**TG 18:1_40:9**

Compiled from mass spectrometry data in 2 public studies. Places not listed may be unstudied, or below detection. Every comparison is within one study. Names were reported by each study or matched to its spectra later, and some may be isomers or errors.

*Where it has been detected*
liver (Mus musculus)	1 study
liver tumor (Mus musculus)	1 study

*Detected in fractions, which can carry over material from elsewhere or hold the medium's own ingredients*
SH-SY5Y cells, endolysosomes (Homo sapiens)	1 study

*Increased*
high fat diet vs control diet, both PBS injected [liver of adult male C57BL/6N mice]: 4.3× (n=4)